ARPC3 – Actin-related protein 2/3 complex subunit 3 in Homo sapiens (entries 1 to 295 of 1183)

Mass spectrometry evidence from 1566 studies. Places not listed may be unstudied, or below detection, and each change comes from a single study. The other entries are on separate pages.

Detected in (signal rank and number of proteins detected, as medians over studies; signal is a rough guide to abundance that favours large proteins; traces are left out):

• medulloblastoma tumor: no. 140 of 8300 (1 study)
• articular chondrocytes: no. 140 of 7200 (1 study)
• skin organoid epidermis: no. 140 of 7100 (1 study)
• stratum corneum: no. 100 of 3500 (1 study)
• CD8+ CAR-T cells: no. 160 of 6400 (1 study)
• monocyte-derived mature dendritic cells (Homo sapiens with Human alphaherpesvirus 2): no. 140 of 3900 (1 study)
• pelvis: no. 180 of 5400 (1 study)
• mature monocyte-derived dendritic cells (Homo sapiens with human herpesvirus 2): no. 150 of 3800 (1 study)
• blood outgrowth endothelial cells: no. 230 of 8300 (1 study)
• HMy2.C1R cells: no. 220 of 7700 (1 study)
• neutrophils: no. 140 of 3100 (4 studies, 120 to 700)
• iPSC-derived endothelial cells: no. 210 of 6700 (1 study)
• iPSC-derived microglia: no. 180 of 4800 (4 studies, 77 to 490)
• endothelial colony forming cells: no. 240 of 8300 (1 study)
• cardiac endothelial cells: no. 240 of 8400 (1 study)
• lung endothelial cells: no. 250 of 8500 (1 study)
• liver endothelial cells: no. 260 of 8400 (1 study)
• microglia: no. 240 of 7200 (1 study)
• brain endothelial cells: no. 260 of 8500 (1 study)
• pelvis bone marrow: no. 220 of 5500 (1 study)
• kidney endothelial cells: no. 270 of 8500 (1 study)
• monocyte-derived mature dendritic cells (Homo sapiens with Human alphaherpesvirus 1): no. 190 of 3900 (1 study)
• vertebra: no. 230 of 5700 (1 study)
• circulating osteoprogenitor cells: no. 160 of 2900 (1 study)
• IMR-90 cells: no. 270 of 7500 (1 study)
• monocyte-derived mature dendritic cells: no. 190 of 3900 (1 study)
• LX-2 cells: no. 270 of 7300 (2 studies, 210 to 330)
• conventional CD4+ T cells: no. 180 of 3000 (1 study)
• head and neck squamous cell carcinoma tumor: no. 320 of 9200 (1 study)
• CD3+ T cells: no. 180 of 3100 (1 study)
• memory T cells: no. 250 of 5500 (1 study)
• gastric tumor tissue immune cells: no. 140 of 1600 (1 study)
• monocyte-derived dendritic cells: no. 150 of 2100 (1 study)
• EGI-1 cells: no. 260 of 5800 (1 study)
• carotid atherosclerotic plaque: no. 220 of 4400 (1 study)
• intestinal organoid monolayers (Homo sapiens with microbial community): no. 270 of 6300 (1 study)
• colon goblet cells: no. 280 of 6800 (1 study)
• lung alveoli: no. 140 of 1700 (1 study)
• regulatory T cells: no. 190 of 3100 (1 study)
• rectal cancer: no. 220 of 4000 (1 study)
• blood neutrophils: no. 210 of 3500 (10 studies, middle half 140 to 380)
• limbal epithelial stem cells: no. 230 of 4100 (1 study)
• naive T cells: no. 260 of 5400 (1 study)
• CD4+ T cells: no. 260 of 5200 (4 studies, 160 to 1300)
• MV4-11 cells: no. 290 of 6300 (6 studies, 190 to 580)
• leukemic stem/progenitor cells: no. 320 of 7800 (1 study)
• choroid plexus organoids: no. 290 of 6300 (1 study)
• colorectal adenoma: no. 260 of 5200 (2 studies, 210 to 320)
• prostate cancer organoids: no. 320 of 7100 (1 study)
• THP-1 macrophages: no. 210 of 3200 (11 studies, middle half 170 to 280)
• monocyte-derived macrophages: no. 220 of 3400 (11 studies, middle half 120 to 330)
• HFFF-TERT fibroblasts (Homo sapiens with human cytomegalovirus): no. 290 of 5800 (1 study)
• iPSC-derived macrophages: no. 260 of 4500 (4 studies, 180 to 1700)
• KM12C cells: no. 320 of 6800 (1 study)
• platelets: no. 220 of 3100 (7 studies, 110 to 320)
• skull bone marrow: no. 260 of 4300 (1 study)
• cultured adipocytes: no. 310 of 6000 (1 study)
• melanoma: no. 340 of 7300 (3 studies, 340 to 1100)
• CD4+CCR6+ T cells: no. 290 of 5000 (1 study)
• diffuse intrinsic pontine glioma cells: no. 210 of 2600 (1 study)
• THP-1 cells (Homo sapiens with Mycobacterium marinum): no. 230 of 3100 (1 study)
• low-density neutrophils: no. 240 of 3200 (1 study)
• umbilical cord blood: no. 200 of 2200 (1 study)
• vertebra bone marrow: no. 320 of 5400 (1 study)
• bone marrow mesenchymal progenitor cells: no. 260 of 3500 (1 study)
• olfactory neuroepithelial cells: no. 240 of 2900 (1 study)
• urothelial cells: no. 390 of 7500 (1 study)
• iPSC-derived midbrain dopaminergic neurons: no. 370 of 6800 (2 studies, 260 to 470)
• monocytes (Homo sapiens with Zika virus): no. 240 of 2800 (1 study)
• BJ-5ta cells: no. 370 of 6400 (1 study)
• induced regulatory T cells: no. 270 of 3500 (1 study)
• MM.1S cells: no. 350 of 5600 (8 studies, middle half 270 to 530)
• dermal fibroblasts: no. 340 of 5300 (10 studies, middle half 320 to 530)
• urothelial cells (Homo sapiens with BK polyomavirus): no. 400 of 7500 (1 study)
• mobilized peripheral blood CD34+ cells: no. 430 of 8300 (1 study)
• OCI-AML2 cells: no. 340 of 5200 (2 studies, 240 to 440)
• blood platelets: no. 240 of 2600 (4 studies, 120 to 560)
• cholangiocytes: no. 410 of 7500 (1 study)
• CD4+ CAR-T cells: no. 340 of 5100 (1 study)
• mature scar: no. 180 of 1400 (1 study)
• AML cells: no. 370 of 5800 (4 studies, 200 to 3200)
• kidney tubules: no. 340 of 5000 (1 study)
• white blood cells: no. 220 of 2100 (2 studies, 71 to 370)
• NCI-H2030 cells: no. 360 of 5600 (2 studies, 300 to 430)
• thymus: no. 270 of 3100 (1 study)
• occipital artery: no. 320 of 4200 (1 study)
• LP-1 cells: no. 450 of 8100 (1 study)
• OPM-2 cells: no. 450 of 8100 (1 study)
• activated CD4+ T cells: no. 300 of 3400 (1 study)
• SK-MEL-2 cells: no. 410 of 6600 (1 study)
• HUVEC: no. 390 of 6000 (7 studies, 60 to 870)
• lung adenocarcinoma cells: no. 380 of 5600 (3 studies, 220 to 490)
• pericytes: no. 410 of 6500 (1 study)
• aortic valve: no. 320 of 3800 (1 study)
• temporal artery: no. 330 of 4200 (1 study)
• liver metastasis: no. 430 of 7000 (1 study)
• AGS cells: no. 370 of 5300 (3 studies, 350 to 470)
• renal proximal tubular epithelial cells: no. 450 of 7500 (1 study)
• OCI-AML3 cells: no. 340 of 4300 (3 studies, 190 to 630)
• U1 cells (Homo sapiens with Human immunodeficiency virus 1): no. 420 of 6400 (1 study)
• cancer-associated fibroblasts: no. 430 of 6700 (2 studies, 370 to 480)
• renal proximal tubular epithelial cells (Homo sapiens with BK polyomavirus): no. 450 of 7500 (1 study)
• Merkel cell carcinoma xenograft tumor (Homo sapiens with Mus musculus): no. 540 of 11000 (1 study)
• transplanted colon organoids: no. 360 of 4700 (1 study)
• monocytes: no. 280 of 2900 (4 studies, 220 to 340)
• hESC-derived organoids: no. 450 of 7200 (1 study)
• SaOS-2 cells: no. 390 of 5400 (2 studies, 300 to 480)
• B cells: no. 290 of 2900 (3 studies, 260 to 320)
• naive B cells: no. 310 of 3300 (2 studies, 250 to 360)
• bone marrow leukemic blasts: no. 250 of 2200 (1 study)
• meningioma: no. 250 of 2100 (1 study)
• luminal progenitor cells: no. 420 of 5800 (1 study)
• induced neurons: no. 420 of 5900 (5 studies, 280 to 1200)
• HCT-15 cells: no. 420 of 5900 (2 studies, 300 to 550)
• adipose-derived stem cells: no. 310 of 3100 (1 study)
• tumor-associated macrophages: no. 380 of 4700 (2 studies, 270 to 480)
• cardiac fibroblasts: no. 320 of 3200 (2 studies, 110 to 520)
• dermal lymphatic endothelial cells: no. 380 of 4600 (1 study)
• KM12SM cells: no. 460 of 6700 (1 study)
• CD8+ T cells: no. 280 of 2400 (4 studies, 210 to 320)
• skull: no. 370 of 4200 (2 studies, 330 to 410)
• TIG-3 cells: no. 470 of 6700 (1 study)
• THP-1 macrophages (Homo sapiens with Vaccinia virus): no. 490 of 7200 (1 study)
• ovarian tumor: no. 490 of 7300 (3 studies, 480 to 540)
• HCC1937 cells: no. 370 of 4100 (1 study)
• aortic endothelial cells: no. 450 of 6100 (2 studies, 250 to 650)
• MUTZ-3 cells: no. 380 of 4200 (1 study)
• HFFF2 cells: no. 480 of 6700 (1 study)
• BT40 cells: no. 400 of 4600 (1 study)
• oral squamous cell carcinoma: no. 400 of 4600 (1 study)
• THP-1 cells: no. 400 of 4400 (20 studies, middle half 200 to 560)
• T cells: no. 370 of 3700 (7 studies, 180 to 1100)
• induced hepatocytes: no. 460 of 5900 (1 study)
• HFF-1 cells: no. 420 of 4700 (4 studies, 180 to 530)
• THP-1 cells (Homo sapiens with Semliki Forest virus): no. 430 of 4900 (1 study)
• NCI-H660 cells: no. 600 of 9500 (1 study)
• exocrine pancreas: no. 470 of 5800 (2 studies, 460 to 470)
• low-grade serous ovarian carcinoma cell lines: no. 460 of 5500 (1 study)
• SEM cells: no. 560 of 8100 (1 study)
• spleen: no. 350 of 3200 (1 study)
• HMC3 cells: no. 570 of 8100 (2 studies, 400 to 730)
• glomeruli: no. 390 of 3800 (2 studies, 210 to 570)
• OCI-AML5 cells: no. 480 of 5900 (1 study)
• CD34+ hematopoietic stem/progenitor cells: no. 530 of 7000 (1 study)
• NCI-H23 cells: no. 480 of 5400 (2 studies, 400 to 550)
• temporal cortex: no. 450 of 4800 (2 studies, 410 to 490)
• skin-derived mast cells: no. 420 of 4100 (1 study)
• OVCAR-3 cells: no. 560 of 7300 (3 studies, 500 to 1800)
• chronic lymphocytic leukemia cells: no. 400 of 3800 (3 studies, 340 to 1300)
• pericytes (Homo sapiens with Human immunodeficiency virus 1 with Severe acute respiratory syndrome coronavirus 2): no. 530 of 6500 (1 study)
• NB4 cells: no. 460 of 4900 (2 studies, 230 to 700)
• SK-MEL-147 cells: no. 590 of 8000 (1 study)
• trophectoderm-like cells: no. 620 of 8600 (1 study)
• pancreatic tumor: no. 480 of 5100 (4 studies, 250 to 700)
• macrophages: no. 400 of 3600 (2 studies, 150 to 660)
• cardiac microtissue: no. 390 of 3300 (1 study)
• H1688 cells: no. 310 of 2200 (1 study)
• Mono-Mac-6 cells: no. 520 of 6000 (1 study)
• skin tumor: no. 400 of 3500 (2 studies, 260 to 540)
• low-grade serous ovarian cancer cells: no. 400 of 3400 (1 study)
• SNU-387 cells: no. 540 of 6300 (2 studies, 170 to 920)
• menstrual blood-derived mesenchymal stem cells: no. 240 of 1300 (1 study)
• glioma stem cells: no. 580 of 7000 (3 studies, 410 to 600)
• leukocytes: no. 200 of 880 (1 study)
• gastric tumor stroma: no. 270 of 1500 (1 study)
• medulloblastoma: no. 600 of 7700 (2 studies, 130 to 1100)
• MAST109 cells: no. 650 of 8700 (1 study)
• Mast97 cells: no. 650 of 8700 (1 study)
• HSC-6 cells: no. 400 of 3200 (1 study)
• LPS141 cells: no. 570 of 6600 (1 study)
• bone marrow mesenchymal stromal cells: no. 490 of 4800 (2 studies, 310 to 660)
• skin fibroblasts: no. 470 of 4400 (7 studies, 200 to 610)
• femoral artery: no. 420 of 3600 (1 study)
• SKM-1 cells: no. 540 of 6000 (1 study)
• Hs68 cells: no. 240 of 1200 (1 study)
• Ramos cells: no. 470 of 4500 (5 studies, 290 to 590)
• CD8+ T cell clones: no. 380 of 2800 (1 study)
• iPSC-derived midbrain progenitor cells: no. 580 of 6700 (1 study)
• HMEC-1 cells: no. 410 of 3300 (1 study)
• skin dermal-epidermal junction: no. 220 of 920 (1 study)
• SD-1 cells: no. 550 of 5700 (1 study)
• VL-17A cells: no. 560 of 6100 (1 study)
• esophageal epithelium: no. 360 of 2500 (1 study)
• QBI-293 cells: no. 610 of 7000 (1 study)
• AC16 cells: no. 590 of 6500 (2 studies, 460 to 710)
• stem cell-derived islets: no. 500 of 4700 (1 study)
• prostate cancer cells: no. 670 of 8400 (2 studies, 480 to 860)
• H4 cells: no. 520 of 5100 (1 study)
• H1299 cells: no. 620 of 7300 (3 studies, 440 to 770)
• Flp-In 293 cells: no. 640 of 7700 (1 study)
• pericytes (Homo sapiens with Severe acute respiratory syndrome coronavirus 2): no. 590 of 6500 (1 study)
• lung microvascular endothelial cells: no. 500 of 4600 (1 study)
• middle temporal gyrus: no. 420 of 3200 (1 study)
• HFFF-TERT fibroblasts: no. 620 of 6900 (2 studies, 440 to 790)
• lymphoma cell lines: no. 710 of 9100 (1 study)
• H1975 cells: no. 410 of 3000 (1 study)
• meninges: no. 390 of 2800 (2 studies, 290 to 500)
• brain microvascular endothelial cells: no. 520 of 4900 (5 studies, 470 to 1000)
• MOLM-13 cells: no. 520 of 4800 (4 studies, 320 to 660)
• AsPC-1 cells: no. 480 of 4000 (3 studies, 470 to 510)
• SIG-M5 cells: no. 580 of 5800 (1 study)
• teratoma: no. 440 of 3400 (1 study)
• intestinal epithelial cell monolayers: no. 560 of 5500 (1 study)
• epidermal keratinocytes: no. 410 of 2900 (3 studies, 200 to 580)
• KCNR cells: no. 720 of 8700 (1 study)
• RCC4 cells: no. 610 of 6300 (1 study)
• colorectal tumor: no. 490 of 4000 (5 studies, 360 to 580)
• podocytes: no. 400 of 2700 (2 studies, 360 to 440)
• LGG275 astrocytoma cells: no. 570 of 5300 (1 study)
• HT-1080 cells: no. 550 of 5000 (5 studies, 320 to 870)
• myoblasts (Homo sapiens with Zika virus): no. 450 of 3300 (1 study)
• HFFF-TERT fibroblasts (Homo sapiens with Vaccinia virus): no. 650 of 6900 (2 studies, 440 to 860)
• lung tumor: no. 540 of 4700 (5 studies, 360 to 2100)
• drain fluid: no. 300 of 1500 (1 study)
• BEAS-2B cells: no. 560 of 5100 (2 studies, 390 to 740)
• Panc-1 cells: no. 590 of 5600 (8 studies, middle half 490 to 680)
• MM6 cells: no. 610 of 5900 (1 study)
• SET-2 cells: no. 610 of 5900 (1 study)
• Burkitt lymphoma tumor: no. 560 of 4900 (1 study)
• tumor interstitial fluid: no. 300 of 1400 (2 studies, 250 to 340)
• epidermis of skin equivalent: no. 480 of 3700 (1 study)
• SW1463 cells: no. 750 of 8600 (1 study)
• endometrial stromal cells: no. 290 of 1300 (1 study)
• JeKo-1 cells: no. 600 of 5500 (1 study)
• tear fluid: no. 420 of 2700 (6 studies, 360 to 660)
• valve interstitial cells: no. 710 of 7600 (1 study)
• dentate gyrus: no. 570 of 4900 (1 study)
• SK-HEP-1 cells: no. 500 of 3600 (1 study)
• bronchial epithelial cells: no. 500 of 3700 (3 studies, 450 to 820)
• bone marrow stromal cells: no. 440 of 2800 (2 studies, 240 to 640)
• gingival crevicular fluid: no. 250 of 880 (1 study)
• HPNE cells: no. 580 of 4900 (1 study)
• myotubes: no. 420 of 2500 (3 studies, 400 to 570)
• SKOV3-IP1 cells: no. 670 of 6300 (1 study)
• bone marrow mesenchymal stem cells: no. 530 of 4000 (3 studies, 100 to 690)
• lung: no. 480 of 3200 (10 studies, middle half 370 to 720)
• foreskin fibroblasts: no. 460 of 3000 (3 studies, 330 to 1200)
• MDA-MB-415 cells: no. 540 of 4000 (1 study)
• aortic smooth muscle cells: no. 620 of 5300 (1 study)
• HFF-1 cells (Homo sapiens with Monkeypox virus): no. 470 of 3000 (1 study)
• peripheral blood leukemia cells: no. 640 of 5600 (3 studies, 530 to 650)
• double-positive cells: no. 650 of 5800 (1 study)
• kidney tubular epithelial cells: no. 820 of 9200 (1 study)
• organotypic epidermis: no. 700 of 6700 (1 study)
• PL-21 cells: no. 650 of 5700 (1 study)
• ReN-derived astrocytes: no. 410 of 2300 (1 study)
• sputum: no. 320 of 1400 (4 studies, 210 to 400)
• thyroid gland: no. 540 of 4000 (3 studies, 400 to 980)
• iPSC-derived dopaminergic neurons: no. 800 of 8800 (1 study)
• HFF-1 cells (Homo sapiens with Human betaherpesvirus 5): no. 610 of 5100 (1 study)
• sensorimotor cortex: no. 490 of 3200 (1 study)
• DU145 cells: no. 680 of 6200 (2 studies, 590 to 770)
• astrocytes: no. 540 of 4000 (3 studies, 250 to 840)
• umbilical vein endothelial cells: no. 560 of 4100 (6 studies, 210 to 890)
• Calu-3 cells (Homo sapiens with Severe acute respiratory syndrome coronavirus 2): no. 740 of 7400 (4 studies, 350 to 1900)
• amygdala: no. 360 of 1700 (1 study)
• testicular peritubular cells: no. 440 of 2600 (2 studies, 340 to 540)
• colon mucosa: no. 530 of 3700 (4 studies, 460 to 950)
• SCC-25 cells: no. 500 of 3300 (1 study)
• colon organoids: no. 500 of 3300 (3 studies, 430 to 1100)
• dental pulp stem cells: no. 580 of 4400 (1 study)
• myoblasts: no. 450 of 2700 (2 studies, 380 to 520)
• fibroblastic foci: no. 390 of 2000 (2 studies, 250 to 540)
• mesenchymal stem cells: no. 610 of 4800 (4 studies, 570 to 2400)
• neurons: no. 670 of 5800 (1 study)
• Calu-3 cells: no. 760 of 7400 (2 studies, 360 to 1200)
• H441 cells: no. 770 of 7600 (3 studies, 500 to 1800)
• SQ20B cells: no. 500 of 3200 (1 study)
• breast tumor: no. 510 of 3200 (9 studies, middle half 340 to 820)
• brain organoids (Homo sapiens with Oropouche virus): no. 640 of 5200 (1 study)
• MEG-01 cells: no. 770 of 7300 (2 studies, 760 to 780)
• RC-K8 cells: no. 800 of 7800 (1 study)
• epidermis: no. 410 of 2100 (4 studies, 120 to 1400)
• RPTEC/TERT1 cells: no. 520 of 3300 (2 studies, 510 to 540)
• gastric tumor tissue: no. 350 of 1500 (1 study)
• HLE-B3 cells: no. 620 of 4600 (1 study)
• HEL92.1.7 cells: no. 690 of 5800 (1 study)
• surgical drain fluid: no. 380 of 1700 (1 study)
• skin: no. 500 of 3000 (13 studies, middle half 430 to 900)
• VCaP cells: no. 730 of 6300 (2 studies, 340 to 1100)
• tonsil: no. 550 of 3600 (2 studies, 180 to 930)
• EOL-1 cells: no. 710 of 5900 (1 study)
• MNT-1 cells: no. 700 of 5800 (2 studies, 300 to 1100)
• MFM223 and MDA-MB-231 cells: no. 780 of 6900 (1 study)
• HFFF-TERT fibroblasts (Homo sapiens with Human betaherpesvirus 5): no. 780 of 7000 (2 studies, 520 to 1000)
• gingival crevicular fluid (Homo sapiens with microbial community): no. 460 of 2500 (1 study)
• duodenum: no. 360 of 1500 (1 study)
• A431 cells: no. 730 of 6200 (4 studies, 440 to 860)
• Ewing sarcoma cells: no. 800 of 7300 (1 study)
• BT-20 cells: no. 730 of 6000 (2 studies, 480 to 980)
• KGN cells: no. 600 of 4100 (3 studies, 580 to 620)
• A549 cells (Homo sapiens with Influenza A virus): no. 790 of 7100 (4 studies, 670 to 2400)
• SW480 cells: no. 750 of 6400 (8 studies, middle half 490 to 1000)
• LN-18 cells: no. 450 of 2300 (1 study)
• peripheral blood leukocytes: no. 600 of 4100 (1 study)